## Microtubule-associated protein 1 light chain 3 beta 2 (Map1lc3b2) in Rattus norvegicus

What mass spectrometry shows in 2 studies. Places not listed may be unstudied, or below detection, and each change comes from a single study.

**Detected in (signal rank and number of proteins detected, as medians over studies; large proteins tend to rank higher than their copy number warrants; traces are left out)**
  Sertoli cells: no. 710 of 4400 (1 study)
  spermatids: no. 1000 of 4200 (1 study)
  spermatocytes: no. 1100 of 4300 (1 study)

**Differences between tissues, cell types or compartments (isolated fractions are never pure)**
  synaptic vesicle fraction vs synaptosome fraction [Rattus norvegicus brain]: 1.8× lower (n=3)